Title: Oryza sativa Dcp1-like decapping family protein, expressed (LOC_Os12g06020)

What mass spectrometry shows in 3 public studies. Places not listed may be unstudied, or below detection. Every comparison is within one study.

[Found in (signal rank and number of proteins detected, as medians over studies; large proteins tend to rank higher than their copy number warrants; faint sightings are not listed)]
leaf (Oryza sativa with Magnaporthe oryzae) — no. 900 of 2300 (1 study)
shoot — no. 1400 of 4300 (1 study)
shoot (Oryza sativa with Rhizoctonia solani) — no. 1400 of 4300 (1 study)
leaf — no. 2600 of 4500 (2 studies, 1100 to 4100)